Vitis vinifera VIT_07s0005g00880, fumarate hydratase

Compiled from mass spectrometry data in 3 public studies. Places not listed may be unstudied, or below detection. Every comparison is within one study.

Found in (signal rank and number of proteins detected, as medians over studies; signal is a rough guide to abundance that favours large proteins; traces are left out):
leaf: rank 360 of 2900 (1 study)
leaf (Vitis vinifera with Grapevine red blotch virus): rank 370 of 3000 (1 study)
leaf petiole (Vitis vinifera with Grapevine red blotch virus): rank 450 of 4000 (1 study)
leaf petiole: rank 550 of 3900 (1 study)
young leaf (Vitis vinifera with Grapevine red blotch virus): rank 480 of 2400 (1 study)
young leaf: rank 500 of 2400 (1 study)
berry skin (Vitis vinifera with Vitis labrusca): rank 300 of 820 (1 study)
berry mesocarp: rank 460 of 1400 (1 study)
berry skin (Vitis vinifera with Vitis berlandieri with Vitis riparia): rank 440 of 1000 (1 study)
berry skin: rank 450 of 1000 (1 study)

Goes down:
veraison vs pre-veraison [berry mesocarp of Niagara Rosada grapevine]: 1.6x (n=3)
post-veraison vs pre-veraison [berry mesocarp of Niagara Rosada grapevine]: 1.7x (n=3)